E3 ubiquitin-protein ligase MIB1 (Mib1), Mus musculus

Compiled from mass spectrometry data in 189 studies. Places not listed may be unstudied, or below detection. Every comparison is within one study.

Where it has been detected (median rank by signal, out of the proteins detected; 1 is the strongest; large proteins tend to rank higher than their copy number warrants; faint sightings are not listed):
MIN6 cells	#1000 of 8300 (1 study)
corpus callosum	#1100 of 4500 (1 study)
B16-F10 cells	#1800 of 7400 (1 study)
hepatoma cells	#2100 of 8600 (1 study)
cortical astrocytes	#2000 of 6500 (1 study)
blood myeloid cells	#1900 of 6000 (1 study)
mini-oocytes	#2200 of 6000 (1 study)
Hepa 1-6 cells	#2500 of 7800 (1 study)
Th2 cells	#2700 of 7200 (1 study)
embryo head	#2700 of 7400 (1 study)
ML-1 cells	#2700 of 7000 (1 study)
naive CD4+ T cells	#2100 of 4200 (2 studies)
reticulocytes	#1600 of 2500 (1 study)
N9 microglia	#2600 of 6300 (1 study)
hippocampal neurons	#3000 of 8000 (1 study)
liver	#2600 of 5700 (44 studies, middle half 2100 to 3200)
podocytes	#3000 of 7400 (1 study)
full-grown oocytes	#2200 of 4200 (1 study)
NSC-34 cells	#2700 of 6300 (1 study)
glomeruli	#3700 of 9700 (1 study)
blood progenitor cells	#3500 of 8300 (1 study)
hepatocytes	#3400 of 7700 (2 studies, 2300 to 4500)
E0771 cells	#3000 of 6000 (1 study)
B cells	#3400 of 7500 (1 study)
striatum	#3300 of 7200 (4 studies, 3000 to 4100)
activated CD4+ T cells	#2800 of 4400 (1 study)
round spermatids	#3300 of 6100 (2 studies, 2400 to 4100)
lung	#4000 of 9100 (3 studies, 3800 to 5900)
IMG microglial cells	#3700 of 7700 (2 studies, 2700 to 4700)
late 2-cell embryo	#3100 of 5200 (2 studies, 2900 to 3300)
MutuDC cells	#3400 of 6400 (1 study)
spinal cord	#3600 of 6900 (1 study)
late 1-cell embryo	#3100 of 5200 (2 studies, 3100 to 3200)
colon epithelial cells	#3700 of 7300 (2 studies, 3500 to 3800)
dorsal root ganglion	#4100 of 8800 (2 studies, 3300 to 4800)
MII oocytes	#3100 of 5200 (2 studies, 3000 to 3300)
glomerulus	#3700 of 7200 (2 studies, 3600 to 3800)
prefrontal cortex	#3400 of 5700 (2 studies, 3200 to 3500)
MH22a cells	#3600 of 6300 (1 study)
immortalized bone marrow-derived macrophages	#3400 of 5700 (2 studies, 2700 to 4100)
brain	#3700 of 6900 (13 studies, middle half 3000 to 4000)
cortical GFP-negative cells	#3100 of 4700 (1 study)
visceral adipose tissue	#3600 of 6400 (2 studies, 2700 to 4500)
posterior presomitic mesoderm	#3900 of 7400 (1 study)
lung fibroblasts	#3800 of 7100 (1 study)
cortical neurons	#3700 of 6500 (4 studies, 3400 to 4600)
spinal cord macrophages	#4200 of 8400 (1 study)
bone marrow-derived macrophages	#3700 of 6500 (3 studies, 3700 to 4100)
MEF cells	#3300 of 5100 (1 study)
jejunum	#4000 of 7600 (2 studies, 2700 to 5300)
midbrain	#3300 of 5100 (1 study)
intestine	#3100 of 4500 (1 study)
thalamus	#4400 of 8800 (1 study)
kidney	#3800 of 6600 (4 studies, 3100 to 4500)
pancreas	#4100 of 7400 (2 studies, 3900 to 4300)
microglia	#4100 of 7200 (4 studies, 2300 to 4800)
astrocytes	#3800 of 6200 (1 study)
hypothalamus	#3800 of 6000 (1 study)
hippocampus	#4000 of 6700 (8 studies, middle half 3600 to 4500)
lung tumor	#3600 of 5500 (1 study)
neocortex	#3500 of 5100 (1 study)
sciatic nerve	#4100 of 7100 (2 studies, 3900 to 4300)
subcutaneous adipose tissue	#4600 of 8700 (1 study)
cerebral cortex	#4100 of 6900 (6 studies, 2900 to 4900)
brown adipose tissue	#3900 of 6300 (2 studies, 2900 to 4900)
lymph node T cells	#4100 of 7000 (1 study)
bEnd.3 cells	#3700 of 5600 (1 study)
tenocytes	#3900 of 6200 (1 study)
kidney glomerulus	#4700 of 8800 (1 study)
kidney tubules	#3900 of 6100 (2 studies, 3400 to 4500)
anterior presomitic mesoderm	#4400 of 7500 (1 study)
B16 cells	#3800 of 5600 (1 study)
CD8+ T cells	#4500 of 7700 (4 studies, 4200 to 5300)
somites	#4500 of 7500 (1 study)
embryonic fibroblasts	#4400 of 6900 (10 studies, middle half 3700 to 4900)
embryonic stem cells	#4700 of 7700 (2 studies, 4500 to 4800)
mast cells	#4300 of 6600 (1 study)
testis	#5300 of 9600 (2 studies, 5000 to 5600)
spermatocytes	#4500 of 7000 (1 study)
cardiac outflow tract	#4300 of 6200 (1 study)
thoracic aorta	#4800 of 7900 (1 study)
colon epithelium (Mus musculus with Citrobacter rodentium)	#4400 of 6300 (1 study)
NIH-3T3 cells	#4500 of 6800 (1 study)
gonadal adipose tissue	#4400 of 6400 (1 study)
fibroblasts	#5000 of 7900 (1 study)
spleen	#4800 of 7300 (2 studies, 4200 to 5400)
large intestine	#4800 of 7300 (1 study)
stomach	#4800 of 7100 (1 study)
cerebellum	#4700 of 6800 (2 studies, 4500 to 4900)
CD4+ T cells	#4800 of 7100 (1 study)
C2C12 cells	#4900 of 7200 (1 study)
primary neurons	#5600 of 9200 (1 study)
spermatogonia	#5000 of 7300 (1 study)
T cells	#5200 of 7400 (1 study)
forebrain	#5300 of 7600 (1 study)
colon	#5900 of 9400 (2 studies, 5600 to 6300)

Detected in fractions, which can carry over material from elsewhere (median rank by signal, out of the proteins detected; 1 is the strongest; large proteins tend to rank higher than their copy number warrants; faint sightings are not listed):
B16-F10 cells, protein aggregates	#210 of 1400 (1 study)
B16-F1R2 cells, extracellular vesicles	#390 of 1500 (1 study)

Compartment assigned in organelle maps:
cytoplasm	liver

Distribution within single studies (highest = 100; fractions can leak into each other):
liver 100, brain 65, kidney 57
dorsal root ganglion 100, dorsal spinal cord 62, sciatic nerve 39, paw skin 38

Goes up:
primary B cells from mouse lymph nodes, activated in culture; LPS + IL-4 stimulation vs naive: quantified only in LPS + IL-4 (n=3)
CD19+ B cells sorted from lymph nodes of adult C57BL/6 mice; LPS and IL-4 (24 h) vs naive: quantified only in LPS + IL-4 (n=3)
B cells purified from lymph nodes of adult C57BL/6 mice; anti-CD40 (40 h) vs naive: quantified only in CD40 (n=3)
B cells purified from lymph nodes of adult C57BL/6 mice; anti-CD40 + IL-4 (40 h) vs naive: quantified only in CD40 + IL-4 (n=3)
B cells purified from lymph nodes of adult C57BL/6 mice; anti-IgM (40 h) vs naive: quantified only in IgM (n=3)
B cells purified from lymph nodes of adult C57BL/6 mice; anti-IgM + anti-CD40 (40 h) vs naive: quantified only in IgM + CD40 (n=3); this study has 2 more such comparisons
mouse MH22a hepatoma cells; tirapazamine-resistant subline (kept in 5 µM tirapazamine) vs parental line: 1.7× (n=3)
sorted male germ cells from mouse testis; early diplotene vs late pachytene spermatocytes: 1.5× (n=3)

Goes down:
EpCAM+ colonic epithelial cells sorted from distal colon of C57BL/6 mice; wild-type C. rodentium-attached cells (6 dpi) vs uninfected: 1.8× (n=3)
EpCAM+ colonic epithelial cells sorted from distal colon of C57BL/6 mice; CRM12 C. rodentium-attached cells (6 dpi) vs uninfected: 1.8× (n=3)
immortalized mouse embryonic fibroblasts; Clpp knockout vs control, both with non-targeting siRNA: quantified only in control (n=3)
immortalized mouse embryonic fibroblasts; Clpp knockout plus Lonp1 knockdown vs control: quantified only in control (n=3)
mouse CCE embryonic stem cells; catalytic-mutant LSD1 (A540E/K662A) rescue vs Lsd1 knockout: 1.3× (n=4)
inguinal white adipose tissue of adult male C57BL/6J mice; high-fat diet-induced obesity vs chow-fed control: quantified only in chow control (n=5)
mouse kidney medullary (KM) cells; ethanol vs untreated, in Bbs4 knockout cells: quantified only in Bbs4 KO untreated (n=3)
liver of C57BL/6N-background mice; Apc/Smad4 intestinal cancer cachexia vs wild-type littermates, females: 1.5× (n=2)
liver of C57BL/6N-background mice; Apc/Smad4 intestinal cancer cachexia vs wild-type littermates, males: 1.6× (n=2)
liver of mice; Coasy ASO vs control ASO, both on CDAHFD: 3.3× (n=6)
livers of adult female mice after 24 h fasting; hepatocyte Tsc1 knockout with RagA GTP vs wild type: 1.5× (n=4)
liver of mice; liver-specific Lonp1 knockout vs wild type: 1.8× (n=3)
quiescent primary lung fibroblasts from mice, grown to confluence in culture; 32 °C vs 37 °C, both in 350 mOsm/l medium: 1.5× (n=2)

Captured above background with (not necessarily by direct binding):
biotinylated proteins captured from hippocampal CA1 pyramidal neurons of mice; PSD95 intrabody-TurboID vs control TurboID: 2.4× (n=4)
streptavidin pull-downs of biotinylated proteins from mouse im-PSC-C2 pancreatic fibroblasts; BirA*-palladin proximity labelling vs BirA* control: quantified only in Palladin bait (n=3)

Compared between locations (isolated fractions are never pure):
extracellular vesicles from mouse 4T1 breast cancer cells; MoVes vs large EVs: 3.1× higher (n=3)
Mus musculus; dorsal spinal cord vs dorsal root ganglia: 1.6× lower (n=6)
Mus musculus nuclear extract; kidney vs liver, ZT4: 3.6× lower (n=3)
Mus musculus nuclear extract; kidney vs liver, ZT7: 3.1× lower (n=3)
Mus musculus nuclear extract; kidney vs liver, ZT10: 2.4× lower (n=3)
Mus musculus; liver vs brain: 1.5× higher (n=2)
Mus musculus; liver vs brain: 1.7× higher (n=2)
Mus musculus nuclear extract; lung vs liver, ZT7: 3.6× lower (n=3)
Mus musculus nuclear extract; lung vs liver, ZT10: 2.9× lower (n=3)

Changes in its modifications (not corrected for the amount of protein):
S416 phosphorylation (Q80SY4): ULK1/ULK2 double knockout mouse embryonic fibroblasts; HBSS starvation (1 h) vs fed DMEM, in ULK1-re-expressing cells: 1.5× lower (n=5)
T815 phosphorylation (Q80SY4): mouse 3T3-L1 adipocytes differentiated in culture; chronic insulin vs untreated, both insulin-stimulated: 3.2× lower (n=4)
T815 phosphorylation (Q80SY4): mouse 3T3-L1 adipocytes differentiated in culture; dexamethasone vs untreated, both insulin-stimulated: 2.6× lower (n=4)
T815 phosphorylation (Q80SY4): mouse 3T3-L1 adipocytes differentiated in culture; TNF vs untreated, both insulin-stimulated: 3.1× lower (n=4)